PHB1 – Prohibitin, Zea mays

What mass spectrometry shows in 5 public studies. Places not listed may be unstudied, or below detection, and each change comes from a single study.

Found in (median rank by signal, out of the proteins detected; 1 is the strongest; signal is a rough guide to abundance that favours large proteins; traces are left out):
callus | #570 of 1100 (1 study)
leaf | #740 of 1700 (1 study)
root | #880 of 1600 (2 studies, 520 to 1200)

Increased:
callus induced from mature embryo (one month) vs mature embryo, in callus induced in culture from mature zygotic embryos of maize Tuxpeño VS-535 vs mature zygotic embryos of maize Tuxpeño VS-535: 4× (n=3)
PEG osmotic stress vs control in sensitive line, in leaves of popcorn maize seedlings of the osmotic-sensitive inbred line 1877-3: 5× (n=3)